NAA50 (N-alpha-acetyltransferase 50), Equus caballus [A0A9L0SRU9]

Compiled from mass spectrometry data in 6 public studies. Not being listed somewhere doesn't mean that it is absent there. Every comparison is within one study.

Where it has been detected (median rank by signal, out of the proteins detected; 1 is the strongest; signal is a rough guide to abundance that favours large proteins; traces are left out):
• right ventricle; no. 550 of 4600 (1 study)
• myofibroblasts; no. 1100 of 3200 (1 study)
• left ventricle; no. 1100 of 3600 (2 studies, 560 to 1700)
• right atrium; no. 1300 of 3900 (2 studies, 590 to 2000)
• left atrium; no. 1400 of 3100 (3 studies, 640 to 2000)
• common digital extensor tendon; no. 1700 of 3800 (1 study)
• articular cartilage; no. 1600 of 3000 (1 study)
• superficial digital flexor tendon; no. 2300 of 4600 (1 study)
• deep digital flexor tendon; no. 2100 of 3900 (1 study)